# Small-molecule profile of human control serum by GC-TOF mass spectrometry

Serum from people without breast cancer was collected as the control group of a breast cancer biomarker study. Small molecules were extracted with methanol and chloroform, chemically derivatized (methoximation then trimethylsilylation), and measured by gas chromatography with time-of-flight mass spectrometry. Compounds were identified by matching their electron-impact fragmentation spectra to a reference library. This approach favours small polar metabolites such as amino acids, sugars, organic acids and free fatty acids.

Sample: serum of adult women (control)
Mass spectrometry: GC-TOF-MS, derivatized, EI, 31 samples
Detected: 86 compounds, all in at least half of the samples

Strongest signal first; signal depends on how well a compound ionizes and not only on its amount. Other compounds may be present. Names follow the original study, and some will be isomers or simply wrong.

1. Alanine
2. Glucose
3. Glycerol
4. Phosphate
5. Cholesterol
6. Palmitic acid
7. Lysine
8. Threonine
9. Proline
10. Pyroglutamic acid
11. Phenylalanine
12. Aminomalonic acid
13. Glutamic acid
14. Serine
15. Isoleucine
16. Oleic acid
17. Linoleic acid
18. Tyrosine
19. 3-Hydroxypyridine
20. 3-Hydroxybutyric acid
21. Citric acid
22. Stearic acid
23. 3-Amino-2-piperidone
24. Succinic acid
25. Fructose
26. Malic acid
27. 2-Hydroxybutyric acid
28. 3-Hydroxyisobutyric acid
29. 3-Methyl-2-oxobutanoic acid
30. Palmitelaidic acid
31. Glyceric acid
32. Ethanolamine
33. Arachidonic acid
34. 2-Hydroxy-3-methylbutyric acid
35. Asparagine
36. Myristic acid
37. 2-Aminobutyric acid
38. Creatinine
39. N-Acetylaspartic acid
40. Methionine
41. Xylitol
42. Threonic acid
43. Glycerol phosphate
44. 4-Aminobutyric acid
45. Nicotinic acid
46. MG 16:0
47. Glycolic acid
48. Lauric acid
49. Docosahexaenoic acid
50. Elaidic acid
51. 5-Deoxypyridoxal
52. Dimethylglycine
53. Gluconic acid
54. Caproic acid
55. Cystine
56. Mannonic acid lactone
57. 3-Hydroxyisovaleric acid
58. Aminoadipic acid
59. 2,3-Dihydroxybutanoic acid
60. Inositol
61. 4-Ketoglucose
62. Arabitol
63. MG 18:0
64. Pipecolic acid
65. Glutaric acid
66. Thymine
67. Inositol phosphate
68. Decanoic acid
69. Indole-3-acetic acid
70. 3-Methyl-2-oxovaleric acid
71. 11,14-Eicosadienoic acid
72. 6-Hydroxynorleucine
73. MG 18:1
74. Cadaverine
75. Hydroxyglutaric acid
76. Salicylic acid
77. Cytosine
78. Valyl-leucine
79. 4-Methyl-2-oxovaleric acid
80. 4-Hydroxyphenyllactic acid
81. Anthranilic acid
82. Pyruvic acid
83. Trehalose
84. Putrescine
85. Maltose
86. N-Acetyllysine [found in 30 of 31]

The most intense signals come from alanine, glucose and glycerol, followed by phosphate, cholesterol, palmitic acid and a range of amino acids, including lysine, threonine and proline. Signal strength after derivatization depends on each compound's chemistry, so rank order does not directly reflect concentration. Some identifications, such as aminomalonic acid and 3-hydroxypyridine, are library matches common in GC-MS data and should be treated as tentative.